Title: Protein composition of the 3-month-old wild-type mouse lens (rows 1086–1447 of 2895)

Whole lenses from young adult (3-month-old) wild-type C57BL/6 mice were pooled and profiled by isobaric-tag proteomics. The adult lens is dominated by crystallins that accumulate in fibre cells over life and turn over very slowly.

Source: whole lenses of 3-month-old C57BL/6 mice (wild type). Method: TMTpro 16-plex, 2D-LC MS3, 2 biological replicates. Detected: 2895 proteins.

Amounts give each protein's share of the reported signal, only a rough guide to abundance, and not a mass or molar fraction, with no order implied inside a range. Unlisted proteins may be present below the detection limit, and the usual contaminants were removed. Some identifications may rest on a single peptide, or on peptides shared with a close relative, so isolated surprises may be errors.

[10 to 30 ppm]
symbol	protein
Acaca	Acetyl-CoA carboxylase 1
Agpat3	1-acyl-sn-glycerol-3-phosphate acyltransferase gamma
Atp5pd	ATP synthase peripheral stalk subunit d, mitochondrial
Atp5po	ATP synthase peripheral stalk subunit OSCP, mitochondrial
B9d2	B9 domain-containing protein 2
Bag6	Large proline-rich protein BAG6
Bax	Apoptosis regulator BAX
Bin1	Myc box-dependent-interacting protein 1
Camk2g	Calcium/calmodulin-dependent protein kinase type II subunit gamma
Capza1	F-actin-capping protein subunit alpha-1
Chmp2a	Charged multivesicular body protein 2a
Col18a1	Collagen alpha-1(XVIII) chain
Cope	Coatomer subunit epsilon
Dhx32	Putative pre-mRNA-splicing factor ATP-dependent RNA helicase DHX32
Dip2b	Disco-interacting protein 2 homolog B
Eif4e	Eukaryotic translation initiation factor 4E
Eif4h	Eukaryotic translation initiation factor 4H
Epm2aip1	EPM2A-interacting protein 1
Ergic1	Endoplasmic reticulum-Golgi intermediate compartment protein 1
Erich5	Glutamate-rich protein 5
Faf2	FAS-associated factor 2
G3bp1	Ras GTPase-activating protein-binding protein 1
Gatd3	Glutamine amidotransferase-like class 1 domain-containing protein 3, mitochondrial
Gmds	GDP-mannose 4,6 dehydratase
Gnai2	Guanine nucleotide-binding protein G(i) subunit alpha-2
Gstm4	Glutathione S-transferase Mu 4
Gstm7	Glutathione S-transferase Mu 7
H3c1	Histone H3.1
Igf2bp2	Insulin-like growth factor 2 mRNA-binding protein 2
Kras	GTPase KRas
Lactb2	Endoribonuclease LACTB2
Lrpap1	Alpha-2-macroglobulin receptor-associated protein
Lrrc47	Leucine-rich repeat-containing protein 47
Lrrc59	Leucine-rich repeat-containing protein 59
Marcksl1	MARCKS-related protein
Napg	Gamma-soluble NSF attachment protein
Naxe	NAD(P)H-hydrate epimerase
Ndufs1	NADH-ubiquinone oxidoreductase 75 kDa subunit, mitochondrial
Ndufs2	NADH dehydrogenase [ubiquinone] iron-sulfur protein 2, mitochondrial
Nudt5	ADP-sugar pyrophosphatase
Oat	Ornithine aminotransferase, mitochondrial
Ostf1	Osteoclast-stimulating factor 1
Pdhb	Pyruvate dehydrogenase E1 component subunit beta, mitochondrial
Pfdn6	Prefoldin subunit 6
Pgp	Glycerol-3-phosphate phosphatase
Prpf19	Pre-mRNA-processing factor 19
Prpsap1	Phosphoribosyl pyrophosphate synthase-associated protein 1
Psip1	PC4 and SFRS1-interacting protein
Rai14	Ankycorbin
Rpl22l1	Ribosomal protein eL22-like 1
Rras	Ras-related protein R-Ras
Setd3	Actin-histidine N-methyltransferase
Setd7	Histone-lysine N-methyltransferase SETD7
Sin3b	Paired amphipathic helix protein Sin3b
Skic8	Superkiller complex protein 8
Srsf1	Serine/arginine-rich splicing factor 1
Sucla2	Succinate--CoA ligase [ADP-forming] subunit beta, mitochondrial
Tagln	Transgelin
Tmem47	Transmembrane protein 47
Tom1	Target of Myb1 membrane trafficking protein
Tpm3	Tropomyosin alpha-3 chain
Tpmt	Thiopurine S-methyltransferase
Trappc6b	Trafficking protein particle complex subunit 6B
Txndc17	Thioredoxin domain-containing protein 17
Ube2d2	Ubiquitin-conjugating enzyme E2 D2
Ube2z	Ubiquitin-conjugating enzyme E2 Z
Ubl4a	Ubiquitin-like protein 4A
Ubxn1	UBX domain-containing protein 1
Uqcrc1	Cytochrome b-c1 complex subunit 1, mitochondrial
Uqcrq	Cytochrome b-c1 complex subunit 8
Vat1l	Synaptic vesicle membrane protein VAT-1 homolog-like

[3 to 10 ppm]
symbol	protein_name
Abhd4	(Lyso)-N-acylphosphatidylethanolamine lipase
Actl6a	Actin-like protein 6A
Actr1b	Beta-centractin
Acy1	Aminoacylase-1
Adam10	Disintegrin and metalloproteinase domain-containing protein 10
Afdn	Afadin
Ahcyl1	S-adenosylhomocysteine hydrolase-like protein 1
Ahcyl2	Putative adenosylhomocysteinase 3
Aip	AH receptor-interacting protein
Akt1s1	Proline-rich AKT1 substrate 1
Aldh18a1	Delta-1-pyrroline-5-carboxylate synthase
Aldh6a1	Methylmalonate-semialdehyde/malonate-semialdehyde dehydrogenase [acylating], mitochondrial
Alg2	Alpha-1,3/1,6-mannosyltransferase ALG2
Alox15	Polyunsaturated fatty acid lipoxygenase ALOX15
Anp32b	Acidic leucine-rich nuclear phosphoprotein 32 family member B
Antkmt	Adenine nucleotide translocase lysine N-methyltransferase
Ap3b1	AP-3 complex subunit beta-1
Ap3m1	AP-3 complex subunit mu-1
Arih1	E3 ubiquitin-protein ligase ARIH1
Arl1	ADP-ribosylation factor-like protein 1
Arpc5l	Actin-related protein 2/3 complex subunit 5-like protein
As3mt	Arsenite methyltransferase
Asph	Aspartyl/asparaginyl beta-hydroxylase
Atox1	Copper transport protein ATOX1
Atp5mc2	ATP synthase F(0) complex subunit C2, mitochondrial
Atp6v0d1	V-type proton ATPase subunit d 1
Bcl2l13	Bcl-2-like protein 13
Bola2	BolA-like protein 2
Brox	BRO1 domain-containing protein BROX
Btf3	Transcription factor BTF3
Btf3l4	Transcription factor BTF3 homolog 4
C1qbp	Complement component 1 Q subcomponent-binding protein, mitochondrial
Calcoco1	Calcium-binding and coiled-coil domain-containing protein 1
Calu	Calumenin
Caprin1	Caprin-1
Carm1	Histone-arginine methyltransferase CARM1
Cast	Calpastatin
Ccdc47	PAT complex subunit CCDC47
Cdc23	Cell division cycle protein 23 homolog
Cdc37	Hsp90 co-chaperone Cdc37
Chd4	Chromodomain-helicase-DNA-binding protein 4
Chmp1a	Charged multivesicular body protein 1a
Cisd1	CDGSH iron-sulfur domain-containing protein 1
Ckm	Creatine kinase M-type
Clpp	ATP-dependent Clp protease proteolytic subunit, mitochondrial
Clta	Clathrin light chain A
Clu	Clusterin
Cnbp	CCHC-type zinc finger nucleic acid binding protein
Col4a1	Collagen alpha-1(IV) chain
Comt	Catechol O-methyltransferase
Cops7a	COP9 signalosome complex subunit 7a
Cox5a	Cytochrome c oxidase subunit 5A, mitochondrial
Cpped1	Serine/threonine-protein phosphatase CPPED1
Cpt1a	Carnitine O-palmitoyltransferase 1, liver isoform
Crkl	Crk-like protein
Csrp2	Cysteine and glycine-rich protein 2
Ctps2	CTP synthase 2
Cyc1	Cytochrome c1, heme protein, mitochondrial
Cycs	Cytochrome c, somatic
Dazap1	DAZ-associated protein 1
Dcakd	Dephospho-CoA kinase domain-containing protein
Dctn5	Dynactin subunit 5
Dctn6	Dynactin subunit 6
Ddost	Dolichyl-diphosphooligosaccharide--protein glycosyltransferase 48 kDa subunit
Ddx6	Probable ATP-dependent RNA helicase DDX6
Dek	Protein DEK
Dhx29	ATP-dependent RNA helicase DHX29
Dhx30	ATP-dependent RNA helicase DHX30
Dnajc5	DnaJ homolog subfamily C member 5
Drg1	Developmentally-regulated GTP-binding protein 1
Dtd1	D-aminoacyl-tRNA deacylase 1
Dynlrb1	Dynein light chain roadblock-type 1
Echs1	Enoyl-CoA hydratase, mitochondrial
Ecpas	Proteasome adapter and scaffold protein ECM29
Eef1akmt2	EEF1A lysine methyltransferase 2
Eif2b2	Translation initiation factor eIF2B subunit beta
Elavl1	ELAV-like protein 1
Ensa	Alpha-endosulfine
Erlin2	Erlin-2
Erp44	Endoplasmic reticulum resident protein 44
Ewsr1	RNA-binding protein EWS
Faim	Fas apoptotic inhibitory molecule 1
Fam114a1	Protein Noxp20
Fam98a	Protein FAM98A
Fat4	Protocadherin Fat 4
Fggy	FGGY carbohydrate kinase domain-containing protein
Fkbp9	Peptidyl-prolyl cis-trans isomerase FKBP9
Flad1	FAD synthase
Fus	RNA-binding protein FUS
Galnt2	Polypeptide N-acetylgalactosaminyltransferase 2
Gmppb	Mannose-1-phosphate guanylyltransferase catalytic subunit beta
Gmps	GMP synthase [glutamine-hydrolyzing]
Gnaq	Guanine nucleotide-binding protein G(q) subunit alpha
Gsk3b	Glycogen synthase kinase-3 beta
Gstz1	Maleylacetoacetate isomerase
H1-2	Histone H1.2
H2bc14	Histone H2B type 1-M
H3c2	Histone H3.2
Hibadh	3-hydroxyisobutyrate dehydrogenase, mitochondrial
Hm13	Signal peptide peptidase
Hmga2	High mobility group protein HMGI-C
Hmgcs1	Hydroxymethylglutaryl-CoA synthase, cytoplasmic
Hnrnpa0	Heterogeneous nuclear ribonucleoprotein A0
Hnrnpab	Heterogeneous nuclear ribonucleoprotein A/B
Hnrnph3	Heterogeneous nuclear ribonucleoprotein H3
Hnrnpul2	Heterogeneous nuclear ribonucleoprotein U-like protein 2
Hsd17b10	3-hydroxyacyl-CoA dehydrogenase type-2
Idh3a	Isocitrate dehydrogenase [NAD] subunit alpha, mitochondrial
Igf2bp1	Insulin-like growth factor 2 mRNA-binding protein 1
Ilf3	Interleukin enhancer-binding factor 3
Itga6	Integrin alpha-6
Itpk1	Inositol-tetrakisphosphate 1-kinase
Jam3	Junctional adhesion molecule C
Jup	Junction plakoglobin
Kif1c	Kinesin-like protein KIF1C
Kif21a	Kinesin-like protein KIF21A
Kif2a	Kinesin-like protein KIF2A
Kif5c	Kinesin heavy chain isoform 5C
Kpna1	Importin subunit alpha-5
Lemd2	LEM domain-containing protein 2
Lrp1	Prolow-density lipoprotein receptor-related protein 1
Lsm4	U6 snRNA-associated Sm-like protein LSm4
Lsm7	U6 snRNA-associated Sm-like protein LSm7
Lss	Lanosterol synthase
Lzic	Protein LZIC
Lztfl1	Leucine zipper transcription factor-like protein 1
Maged2	MAGE family member D2
Magoh	Protein mago nashi homolog
Manf	Mesencephalic astrocyte-derived neurotrophic factor
Map2k3	Dual specificity mitogen-activated protein kinase kinase 3
Mapre2	Microtubule-associated protein RP/EB family member 2
Mapre3	Microtubule-associated protein RP/EB family member 3
Mettl23	Histone-arginine methyltransferase METTL23
Mpi	Mannose-6-phosphate isomerase
Mri1	Methylthioribose-1-phosphate isomerase
Msi1	RNA-binding protein Musashi homolog 1
Msra	Mitochondrial peptide methionine sulfoxide reductase
Mtmr7	Phosphatidylinositol-3-phosphate phosphatase MTMR7
Myef2	Myelin expression factor 2
Myg1	MYG1 exonuclease
Myl12b	Myosin regulatory light chain 12B
Naa25	N-alpha-acetyltransferase 25, NatB auxiliary subunit
Nae1	NEDD8-activating enzyme E1 regulatory subunit
Nanp	N-acylneuraminate-9-phosphatase
Nans	N-acetylneuraminate-9-phosphate synthase
Napepld	N-acyl-phosphatidylethanolamine-hydrolyzing phospholipase D
Nasp	Nuclear autoantigenic sperm protein
Ndufb4	NADH dehydrogenase [ubiquinone] 1 beta subcomplex subunit 4
Ndufb9	NADH dehydrogenase [ubiquinone] 1 beta subcomplex subunit 9
Ndufs3	NADH dehydrogenase [ubiquinone] iron-sulfur protein 3, mitochondrial
Ndufv1	NADH dehydrogenase [ubiquinone] flavoprotein 1, mitochondrial
Nf1	Neurofibromin
Ngef	Ephexin-1
Nipsnap2	Protein NipSnap homolog 2
Nmral1	NmrA-like family domain-containing protein 1
Nomo1	BOS complex subunit NOMO1
Npepl1	Probable aminopeptidase NPEPL1
Nsun2	RNA cytosine C(5)-methyltransferase NSUN2
Nudt3	Diphosphoinositol polyphosphate phosphohydrolase 1
Nup205	Nucleoporin 205
Ogt	UDP-N-acetylglucosamine--peptide N-acetylglucosaminyltransferase 110 kDa subunit
Oplah	5-oxoprolinase
Optn	Optineurin
Osbp2	Oxysterol-binding protein 2
Pacs2	Phosphofurin acidic cluster sorting protein 2
Pacsin2	Protein kinase C and casein kinase substrate in neurons protein 2
Parp1	Poly [ADP-ribose] polymerase 1
Parva	Alpha-parvin
Pcyox1l	Prenylcysteine oxidase 1-like
Pdap1	28 kDa heat- and acid-stable phosphoprotein
Pdcd6	Programmed cell death protein 6
Pdha1	Pyruvate dehydrogenase E1 component subunit alpha, somatic form, mitochondrial
Pdpk1	3-phosphoinositide-dependent protein kinase 1
Pdxk	Pyridoxal kinase
Pfas	Phosphoribosylformylglycinamidine synthase
Pfdn1	Prefoldin subunit 1
Pfdn5	Prefoldin subunit 5
Pgrmc1	Membrane-associated progesterone receptor component 1
Pla2g7	Platelet-activating factor acetylhydrolase
Plpbp	Pyridoxal phosphate homeostasis protein
Pmm2	Phosphomannomutase 2
Pmvk	Phosphomevalonate kinase
Polr2g	DNA-directed RNA polymerase II subunit RPB7
Por	NADPH--cytochrome P450 reductase
Ppih	Peptidyl-prolyl cis-trans isomerase H
Ppil1	Peptidyl-prolyl cis-trans isomerase-like 1
Prdx3	Thioredoxin-dependent peroxide reductase, mitochondrial
Prdx4	Peroxiredoxin-4
Prkab2	5'-AMP-activated protein kinase subunit beta-2
Prkacb	cAMP-dependent protein kinase catalytic subunit beta
Prkcsh	Glucosidase 2 subunit beta
Prps1	Ribose-phosphate pyrophosphokinase 1
Prpsap2	Phosphoribosyl pyrophosphate synthase-associated protein 2
Prxl2a	Peroxiredoxin-like 2A
Prxl2b	Prostamide/prostaglandin F synthase
Ptbp1	Polypyrimidine tract-binding protein 1
Ptgr2	Prostaglandin reductase 2
Puf60	Poly(U)-binding-splicing factor PUF60
Pycr2	Pyrroline-5-carboxylate reductase 2
Rab1b	Ras-related protein Rab-1B
Rab21	Ras-related protein Rab-21
Rab3gap1	Rab3 GTPase-activating protein catalytic subunit
Rab3gap2	Rab3 GTPase-activating protein non-catalytic subunit
Rab8a	Ras-related protein Rab-8A
Rabggtb	Geranylgeranyl transferase type-2 subunit beta
Rae1	mRNA export factor
Rbbp9	Serine hydrolase RBBP9
Rdh14	Retinol dehydrogenase 14
Reep5	Receptor expression-enhancing protein 5
Ric8a	Chaperone Ric-8A
Rnpep	Aminopeptidase B
Rpa1	Replication protein A 70 kDa DNA-binding subunit
Rpl18	Large ribosomal subunit protein eL18
Rraga	Ras-related GTP-binding protein A
Rtn3	Reticulon-3
Samm50	Sorting and assembly machinery component 50 homolog
Sar1a	Small COPII coat GTPase SAR1A
Sccpdh	Saccharopine dehydrogenase-like oxidoreductase
Sdk2	Protein sidekick-2
Sec11a	Signal peptidase complex catalytic subunit SEC11A
Sec22b	Vesicle-trafficking protein SEC22b
Sec24c	Sec24 related gene family, member C (S. cerevisiae)
Selenbp1	Methanethiol oxidase
Sepsecs	O-phosphoseryl-tRNA(Sec) selenium transferase
Septin11	Septin-11
Septin8	Septin-8
Set	Protein SET
Sf3b1	Splicing factor 3B subunit 1
Sfrp1	Secreted frizzled-related protein 1
Shmt2	Serine hydroxymethyltransferase, mitochondrial
Skt	Sickle tail protein
Slc25a1	Tricarboxylate transport protein, mitochondrial
Smarca4	SWI/SNF-related matrix-associated actin-dependent regulator of chromatin subfamily A member 4
Smarcc1	SWI/SNF complex subunit SMARCC1
Smc1a	Structural maintenance of chromosomes protein 1A
Snap47	Synaptosomal-associated protein 47
Snrpb	Small nuclear ribonucleoprotein-associated protein B
Snrpd2	Small nuclear ribonucleoprotein Sm D2
Snrpg	Small nuclear ribonucleoprotein G
Sntb1	Beta-1-syntrophin
Snx2	Sorting nexin-2
Snx3	Sorting nexin-3
Sqor	Sulfide:quinone oxidoreductase, mitochondrial
Srp54	Signal recognition particle subunit SRP54
Srprb	Signal recognition particle receptor subunit beta
Srrt	Serrate RNA effector molecule homolog
Ssb	Lupus La protein homolog
Stard10	START domain-containing protein 10
Stat3	Signal transducer and activator of transcription 3
Stat5b	Signal transducer and activator of transcription 5B
Stxbp1	Syntaxin-binding protein 1
Sub1	Activated RNA polymerase II transcriptional coactivator p15
Suclg1	Succinate--CoA ligase [ADP/GDP-forming] subunit alpha, mitochondrial
Sugt1	Protein SGT1 homolog
Sumo2	Small ubiquitin-related modifier 2
Tacc2	Transforming acidic coiled-coil-containing protein 2
Tbc1d15	TBC1 domain family member 15
Tcea1	Transcription elongation factor A protein 1
Tcof1	Treacle protein
Thoc1	THO complex subunit 1
Tma7	Translation machinery-associated protein 7
Tmed10	Transmembrane emp24 domain-containing protein 10
Tmem11	Transmembrane protein 11, mitochondrial
Tmx3	Protein disulfide-isomerase TMX3
Tnrc6b	Trinucleotide repeat-containing gene 6B protein
Tpr	Nucleoprotein TPR
Trex1	Three-prime repair exonuclease 1
Trnt1	CCA tRNA nucleotidyltransferase 1, mitochondrial
Tspan14	Tetraspanin-14
Ttn	Titin
Tufm	Elongation factor Tu, mitochondrial
Txndc5	Thioredoxin domain-containing protein 5
U2af2	Splicing factor U2AF 65 kDa subunit
Uba2	SUMO-activating enzyme subunit 2
Ube2b	Ubiquitin-conjugating enzyme E2 B
Ube2i	SUMO-conjugating enzyme UBC9
Ubfd1	Ubiquitin domain-containing protein UBFD1
Uchl5	Ubiquitin carboxyl-terminal hydrolase isozyme L5
Ufd1	Ubiquitin recognition factor in ER-associated degradation protein 1
Ufm1	Ubiquitin-fold modifier 1
Ufsp2	Ufm1-specific protease 2
Upp1	Uridine phosphorylase 1
Usp47	Ubiquitin carboxyl-terminal hydrolase 47
Vac14	Protein VAC14 homolog
Vps26a	Vacuolar protein sorting-associated protein 26A
Vps33b	Vacuolar protein sorting-associated protein 33B
Vps4b	Vacuolar protein sorting-associated protein 4B
Vta1	Vacuolar protein sorting-associated protein VTA1 homolog
Washc5	WASH complex subunit 5
Wnk1	Serine/threonine-protein kinase WNK1
Xpot	Exportin-T